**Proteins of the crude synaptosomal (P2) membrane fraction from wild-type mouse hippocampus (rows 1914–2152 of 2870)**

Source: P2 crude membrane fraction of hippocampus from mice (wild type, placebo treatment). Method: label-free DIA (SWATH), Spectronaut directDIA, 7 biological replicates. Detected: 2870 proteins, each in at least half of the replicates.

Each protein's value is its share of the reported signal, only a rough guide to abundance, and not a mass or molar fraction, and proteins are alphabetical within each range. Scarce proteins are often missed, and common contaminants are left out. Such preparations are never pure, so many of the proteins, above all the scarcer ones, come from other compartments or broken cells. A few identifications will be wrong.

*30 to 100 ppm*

| symbol | accession | name |
| --- | --- | --- |
| Abce1 | P61222 | ATP-binding cassette sub-family E member 1 |
| Acan | Q61282 | Aggrecan core protein |
| Acbd6 | Q9D061 | Acyl-CoA-binding domain-containing protein 6 |
| Aco1 | P28271 | Cytoplasmic aconitate hydratase |
| Actn2 | Q9JI91 | Alpha-actinin-2 |
| Adgrb1 | Q3UHD1 | Adhesion G protein-coupled receptor B1 |
| Adgrg1 | Q8K209 | Adhesion G-protein coupled receptor G1 |
| Adissp | Q9D1K7 | Adipose-secreted signaling protein |
| Adsl | P54822 | Adenylosuccinate lyase |
| Agfg1 | Q8K2K6 | Arf-GAP domain and FG repeat-containing protein 1 |
| Akap10 | O88845 | A-kinase anchor protein 10, mitochondrial |
| Akr1e2 | Q9DCT1 | 1,5-anhydro-D-fructose reductase |
| Aldh3b1 | Q80VQ0 | Aldehyde dehydrogenase family 3 member B1 |
| Ap1s1 | P61967 | AP-1 complex subunit sigma-1A |
| Apex1 | P28352 | DNA repair nuclease/redox regulator APEX1 |
| Apool | Q78IK4 | MICOS complex subunit Mic27 |
| Araf | P04627 | Serine/threonine-protein kinase A-Raf |
| Arhgap21 | Q6DFV3 | Rho GTPase-activating protein 21 |
| Arhgap5 | P97393 | Rho GTPase-activating protein 5 |
| Armc8 | Q9DBR3 | Armadillo repeat-containing protein 8 |
| Asap1 | Q9QWY8 | Arf-GAP with SH3 domain, ANK repeat and PH domain-containing protein 1 |
| Asl | Q91YI0 | Argininosuccinate lyase |
| Asphd2 | Q80VP9 | Aspartate beta-hydroxylase domain-containing protein 2 |
| Atg3 | Q9CPX6 | Ubiquitin-like-conjugating enzyme ATG3 |
| Atp6ap2 | Q9CYN9 | Renin receptor |
| Atpaf1 | Q811I0 | ATP synthase mitochondrial F1 complex assembly factor 1 |
| Atxn10 | P28658 | Ataxin-10 |
| Bcat2 | O35855 | Branched-chain-amino-acid aminotransferase, mitochondrial |
| Bckdha | P50136 | 2-oxoisovalerate dehydrogenase subunit alpha, mitochondrial |
| Bcl2l1 | Q64373 | Bcl-2-like protein 1 |
| Blmh | Q8R016 | Bleomycin hydrolase |
| Blvra | Q9CY64 | Biliverdin reductase A |
| C2cd5 | Q7TPS5 | C2 domain-containing protein 5 |
| Cacna1a | P97445 | Voltage-dependent P/Q-type calcium channel subunit alpha-1A |
| Cacna2d2 | Q6PHS9 | Voltage-dependent calcium channel subunit alpha-2/delta-2 |
| Cacnb2 | Q8CC27 | Voltage-dependent L-type calcium channel subunit beta-2 |
| Cacnb4 | Q8R0S4 | Voltage-dependent L-type calcium channel subunit beta-4 |
| Cadps2 | Q8BYR5 | Calcium-dependent secretion activator 2 |
| Calcoco1 | Q8CGU1 | Calcium-binding and coiled-coil domain-containing protein 1 |
| Capn2 | O08529 | Calpain-2 catalytic subunit |
| Capns1 | O88456 | Calpain small subunit 1 |
| Ccdc127 | Q3TC33 | Coiled-coil domain-containing protein 127 |
| Ccdc177 | Q3UHB8 | Coiled-coil domain-containing protein 177 |
| Ccz1 | Q8C1Y8 | Vacuolar fusion protein CCZ1 homolog |
| Cdc42ep4 | Q9JM96 | Cdc42 effector protein 4 |
| Cdh11 | P55288 | Cadherin-11 |
| Chid1 | Q922Q9 | Chitinase domain-containing protein 1 |
| Chl1 | P70232 | Neural cell adhesion molecule L1-like protein |
| Chmp1a | Q921W0 | Charged multivesicular body protein 1a |
| Clcn6 | O35454 | H(+)/Cl(-) exchange transporter 6 |
| Clic4 | Q9QYB1 | Chloride intracellular channel protein 4 |
| Clpb | Q60649 | Mitochondrial disaggregase |
| Clvs1 | Q9D4C9 | Clavesin-1 |
| Cntnap4 | Q99P47 | Contactin-associated protein-like 4 |
| Cops8 | Q8VBV7 | COP9 signalosome complex subunit 8 |
| Coq5 | Q9CXI0 | 2-methoxy-6-polyprenyl-1,4-benzoquinol methylase, mitochondrial |
| Cpt1a | P97742 | Carnitine O-palmitoyltransferase 1, liver isoform |
| Crtc1 | Q68ED7 | CREB-regulated transcription coactivator 1 |
| Csnk1g1/Csnk1g2 | Q8BTH8 | Casein kinase I isoform gamma-1 |
| Cyld | Q80TQ2 | Ubiquitin carboxyl-terminal hydrolase CYLD |
| Cyp51a1 | Q8K0C4 | Lanosterol 14-alpha demethylase |
| Dad1 | P61804 | Dolichyl-diphosphooligosaccharide--protein glycosyltransferase subunit DAD1 |
| Dcakd | Q8BHC4 | Dephospho-CoA kinase domain-containing protein |
| Dhrs7 | Q9CXR1 | Dehydrogenase/reductase SDR family member 7 |
| Dnajc13 | G3X922 | DnaJ heat shock protein family (Hsp40) member C13 |
| Dynll1 | P63168 | Dynein light chain 1, cytoplasmic |
| Eif3e | P60229 | Eukaryotic translation initiation factor 3 subunit E |
| Eif3k | Q9DBZ5 | Eukaryotic translation initiation factor 3 subunit K |
| Eif4h | Q9WUK2 | Eukaryotic translation initiation factor 4H |
| Elavl1 | P70372 | ELAV-like protein 1 |
| Emc4 | Q9CZX9 | ER membrane protein complex subunit 4 |
| Ephb2 | P54763 | Ephrin type-B receptor 2 |
| Ephx2 | P34914 | Bifunctional epoxide hydrolase 2 |
| Epm2aip1 | Q8VEH5 | EPM2A-interacting protein 1 |
| Eprs1 | Q8CGC7 | Bifunctional glutamate/proline--tRNA ligase |
| Esyt1 | Q3U7R1 | Extended synaptotagmin-1 |
| Exoc1 | Q8R3S6 | Exocyst complex component 1 |
| Exoc5 | Q3TPX4 | Exocyst complex component 5 |
| Fech | P22315 | Ferrochelatase, mitochondrial |
| Fermt2 | Q8CIB5 | Fermitin family homolog 2 |
| Fibcd1 | A2AV25 | Fibrinogen C domain-containing protein 1 |
| Fkbp1b | Q9Z2I2 | Peptidyl-prolyl cis-trans isomerase FKBP1B |
| Fxyd6 | Q9D164 | FXYD domain-containing ion transport regulator 6 |
| Gaa | P70699 | Lysosomal alpha-glucosidase |
| Gak | Q99KY4 | Cyclin-G-associated kinase |
| Gba2 | Q69ZF3 | Non-lysosomal glucosylceramidase |
| Gclc | P97494 | Glutamate--cysteine ligase catalytic subunit |
| Gnal | Q8CGK7 | Guanine nucleotide-binding protein G(olf) subunit alpha |
| Gpx1 | P11352 | Glutathione peroxidase 1 |
| Grm1 | P97772 | Metabotropic glutamate receptor 1 |
| Gsn | P13020 | Gelsolin |
| Gss | P51855 | Glutathione synthetase |
| Guk1 | Q64520 | Guanylate kinase |
| Hcn1 | O88704 | Potassium/sodium hyperpolarization-activated cyclic nucleotide-gated channel 1 |
| Hddc2 | Q3SXD3 | 5'-deoxynucleotidase HDDC2 |
| Hdhd3 | Q9CYW4 | Haloacid dehalogenase-like hydrolase domain-containing protein 3 |
| Hdlbp | Q8VDJ3 | Vigilin |
| Hint3 | Q9CPS6 | Adenosine 5'-monophosphoramidase HINT3 |
| Hnrnpdl | Q9Z130 | Heterogeneous nuclear ribonucleoprotein D-like |
| Hspa13 | Q8BM72 | Heat shock 70 kDa protein 13 |
| Ide | Q9JHR7 | Insulin-degrading enzyme |
| Inpp5a | Q7TNC9 | Inositol polyphosphate-5-phosphatase A |
| Iqgap2 | Q3UQ44 | Ras GTPase-activating-like protein IQGAP2 |
| Isyna1 | Q9JHU9 | Inositol-3-phosphate synthase 1 |
| Itm2b | O89051 | Integral membrane protein 2B |
| Kcna6 | Q61923 | Potassium voltage-gated channel subfamily A member 6 |
| Kcnj3 | P63250 | G protein-activated inward rectifier potassium channel 1 |
| Kgd4 | Q9CQX8 | Alpha-ketoglutarate dehydrogenase component 4 |
| Khsrp | Q3U0V1 | Far upstream element-binding protein 2 |
| Kif3a | P28741 | Kinesin-like protein KIF3A |
| Kif3b | Q61771 | Kinesin-like protein KIF3B |
| Letmd1 | Q924L1 | LETM1 domain-containing protein 1 |
| Llgl1 | Q80Y17 | Lethal(2) giant larvae protein homolog 1 |
| Lman2l | P59481 | VIP36-like protein |
| Lrpap1 | P55302 | Alpha-2-macroglobulin receptor-associated protein |
| Maip1 | Q8BHE8 | m-AAA protease-interacting protein 1, mitochondrial |
| Marchf5 | Q3KNM2 | E3 ubiquitin-protein ligase MARCHF5 |
| Mat2a | Q3THS6 | S-adenosylmethionine synthase isoform type-2 |
| Mat2b | Q99LB6 | Methionine adenosyltransferase 2 subunit beta |
| Mboat7 | Q8CHK3 | Membrane-bound acylglycerophosphatidylinositol O-acyltransferase MBOAT7 |
| Mcat | Q8R3F5 | Malonyl-CoA-acyl carrier protein transacylase, mitochondrial |
| Mipep | A6H611 | Mitochondrial intermediate peptidase |
| Mlc1 | Q8VHK5 | Membrane protein MLC1 |
| Mrpl21 | Q9D1N9 | Large ribosomal subunit protein bL21m |
| Mrpl39 | Q9JKF7 | Large ribosomal subunit protein mL39 |
| Mrpl4 | Q9DCU6 | Large ribosomal subunit protein uL4m |
| Mrpl40 | Q9Z2Q5 | Large ribosomal subunit protein mL40 |
| Mrpl47 | Q8K2Y7 | Large ribosomal subunit protein uL29m |
| Mrps23 | Q8VE22 | Small ribosomal subunit protein mS23 |
| Mrps27 | Q8BK72 | Small ribosomal subunit protein mS27 |
| mt-Nd2 | P03893 | NADH-ubiquinone oxidoreductase chain 2 |
| Mydgf | Q9CPT4 | Myeloid-derived growth factor |
| Myh10 | Q61879 | Myosin-10 |
| Myh14 | Q6URW6 | Myosin-14 |
| Naa25 | Q8BWZ3 | N-alpha-acetyltransferase 25, NatB auxiliary subunit |
| Ncl | P09405 | Nucleolin |
| Nipsnap3b | Q9CQE1 | Protein NipSnap homolog 3B |
| Nlrx1 | Q3TL44 | NLR family member X1 |
| Nme3 | Q9WV85 | Nucleoside diphosphate kinase 3 |
| Nos1 | Q9Z0J4 | Nitric oxide synthase 1 |
| Nova2/Nova1 | A0A1W2P872 | RNA-binding protein Nova-2 |
| Nploc4 | P60670 | Nuclear protein localization protein 4 homolog |
| Nrp2 | O35375 | Neuropilin-2 |
| Nsmf | Q99NF2 | NMDA receptor synaptonuclear signaling and neuronal migration factor |
| Nucb1 | Q02819 | Nucleobindin-1 |
| Nudt2 | P56380 | Bis(5'-nucleosyl)-tetraphosphatase [asymmetrical] |
| Nwd2 | Q6P5U7 | NACHT and WD repeat domain-containing protein 2 |
| Oga | Q9EQQ9 | Protein O-GlcNAcase |
| Osbpl8 | B9EJ86 | Oxysterol-binding protein-related protein 8 |
| Oxsm | Q9D404 | 3-oxoacyl-[acyl-carrier-protein] synthase, mitochondrial |
| Padi2 | Q08642 | Protein-arginine deiminase type-2 |
| Paics | Q9DCL9 | Bifunctional phosphoribosylaminoimidazole carboxylase/phosphoribosylaminoimidazole succinocarboxamide synthetase |
| Paip1 | Q8VE62 | Polyadenylate-binding protein-interacting protein 1 |
| Pcyt2 | Q922E4 | Ethanolamine-phosphate cytidylyltransferase |
| Pde4d | Q01063 | 3',5'-cyclic-AMP phosphodiesterase 4D |
| Pdpr | Q7TSQ8 | Pyruvate dehydrogenase phosphatase regulatory subunit, mitochondrial |
| Pepd | Q11136 | Xaa-Pro dipeptidase |
| Pex14 | Q9R0A0 | Peroxisomal membrane protein PEX14 |
| Pi4k2a | Q2TBE6 | Phosphatidylinositol 4-kinase type 2-alpha |
| Pi4ka | E9Q3L2 | Phosphatidylinositol 4-kinase alpha |
| Picalm | Q7M6Y3 | Phosphatidylinositol-binding clathrin assembly protein |
| Pik3r4 | Q8VD65 | Phosphoinositide 3-kinase regulatory subunit 4 |
| Pisd | Q8BSF4 | Phosphatidylserine decarboxylase proenzyme, mitochondrial |
| Pitpnm2 | Q6ZPQ6 | Membrane-associated phosphatidylinositol transfer protein 2 |
| Pitrm1 | Q8K411 | Presequence protease, mitochondrial |
| Plbd2 | Q3TCN2 | Putative phospholipase B-like 2 |
| Pllp | Q9DCU2 | Plasmolipin |
| Pnpla8 | Q8K1N1 | Calcium-independent phospholipase A2-gamma |
| Ppox | P51175 | Protoporphyrinogen oxidase |
| Ppp2r2d | Q925E7 | Serine/threonine-protein phosphatase 2A 55 kDa regulatory subunit B delta isoform |
| Pptc7 | Q6NVE9 | Protein phosphatase PTC7 homolog |
| Prkaa1 | Q5EG47 | 5'-AMP-activated protein kinase catalytic subunit alpha-1 |
| Prkar1a | Q9DBC7 | cAMP-dependent protein kinase type I-alpha regulatory subunit |
| Prkar1b | P12849 | cAMP-dependent protein kinase type I-beta regulatory subunit |
| Prxl2b | Q9DB60 | Prostamide/prostaglandin F synthase |
| Psmb4 | P99026 | Proteasome subunit beta type-4 |
| Psmc4 | P54775 | 26S proteasome regulatory subunit 6B |
| Ptcd3 | Q14C51 | Small ribosomal subunit protein mS39 |
| Ptrh2 | Q8R2Y8 | Peptidyl-tRNA hydrolase 2, mitochondrial |
| Rab24 | P35290 | Ras-related protein Rab-24 |
| Rab4a | P56371 | Ras-related protein Rab-4A |
| Rapgef2 | Q8CHG7 | Rap guanine nucleotide exchange factor 2 |
| Rars1 | Q9D0I9 | Arginine--tRNA ligase, cytoplasmic |
| Rcn2 | Q8BP92 | Reticulocalbin-2 |
| Rdh11 | Q9QYF1 | Retinol dehydrogenase 11 |
| Rdx | P26043 | Radixin |
| Relch | Q148V7 | RAB11-binding protein RELCH |
| Rgs12 | Q8CGE9 | Regulator of G-protein signaling 12 |
| Rlbp1 | Q9Z275 | Retinaldehyde-binding protein 1 |
| Rnh1 | Q91VI7 | Ribonuclease inhibitor |
| Rps17 | P63276 | Small ribosomal subunit protein eS17 |
| Rps28 | P62858 | Small ribosomal subunit protein eS28 |
| S100a13 | P97352 | Protein S100-A13 |
| Scfd1 | Q8BRF7 | Sec1 family domain-containing protein 1 |
| Scn1a | A2APX8 | Sodium channel protein type 1 subunit alpha |
| Scn2a | B1AWN6 | Sodium channel protein type 2 subunit alpha |
| Sec23a | Q01405 | Protein transport protein Sec23A |
| Sec61a1 | P61620 | Protein transport protein Sec61 subunit alpha isoform 1 |
| Sh3bgrl | Q9JJU8 | Adapter Sh3bgrl |
| Shfl | Q8CAK3 | Shiftless antiviral inhibitor of ribosomal frameshifting protein homolog |
| Sik3 | Q6P4S6 | Serine/threonine-protein kinase SIK3 |
| Slc25a16 | Q8C0K5 | Solute carrier family 25 member 16 |
| Slc25a42 | Q8R0Y8 | Mitochondrial coenzyme A transporter SLC25A42 |
| Slc4a3 | P16283 | Anion exchange protein 3 |
| Slc5a7 | Q8BGY9 | High affinity choline transporter 1 |
| Snap29 | Q9ERB0 | Synaptosomal-associated protein 29 |
| Snx30 | Q8CE50 | Sorting nexin-30 |
| Snx4 | Q91YJ2 | Sorting nexin-4 |
| Sorbs1 | Q62417 | Sorbin and SH3 domain-containing protein 1 |
| Specc1 | Q5SXY1 | Cytospin-B |
| Spire1 | Q52KF3 | Protein spire homolog 1 |
| Ssr4 | Q62186 | Translocon-associated protein subunit delta |
| Stam | P70297 | Signal transducing adapter molecule 1 |
| Stim1 | P70302 | Stromal interaction molecule 1 |
| Stk24/Stk26 | Q99KH8 | Serine/threonine-protein kinase 24 |
| Strn | O55106 | Striatin |
| Svip | Q3UZP4 | Small VCP/p97-interacting protein |
| Taok1 | Q5F2E8 | Serine/threonine-protein kinase TAO1 |
| Tbl2 | Q9R099 | Transducin beta-like protein 2 |
| Tdrkh | Q80VL1 | Tudor and KH domain-containing protein |
| Tecpr1 | Q80VP0 | Tectonin beta-propeller repeat-containing protein 1 |
| Tfrc | Q62351 | Transferrin receptor protein 1 |
| Timm13 | P62075 | Mitochondrial import inner membrane translocase subunit Tim13 |
| Tmed10 | Q9D1D4 | Transmembrane emp24 domain-containing protein 10 |
| Tmem121b | Q99MX7 | Transmembrane protein 121B |
| Tnik | P83510 | Traf2 and NCK-interacting protein kinase |
| Trappc5 | Q9CQA1 | Trafficking protein particle complex subunit 5 |
| Trhde | Q8K093 | Thyrotropin-releasing hormone-degrading ectoenzyme |
| Tsc22d1 | P62500 | TSC22 domain family protein 1 |
| Tsnax | Q9QZE7 | Translin-associated protein X |
| Unc13a | Q4KUS2 | Protein unc-13 homolog A |
| Vbp1 | P61759 | Prefoldin subunit 3 |
| Vcl | Q64727 | Vinculin |
| Vps16 | Q920Q4 | Vacuolar protein sorting-associated protein 16 homolog |
| Vps33b | P59016 | Vacuolar protein sorting-associated protein 33B |
| Vps53 | Q8CCB4 | Vacuolar protein sorting-associated protein 53 homolog |
| Wdr54 | Q9R0D8 | WD repeat-containing protein 54 |
| Yars2 | Q8BYL4 | Tyrosine--tRNA ligase, mitochondrial |
| Zmpste24 | Q80W54 | CAAX prenyl protease 1 homolog |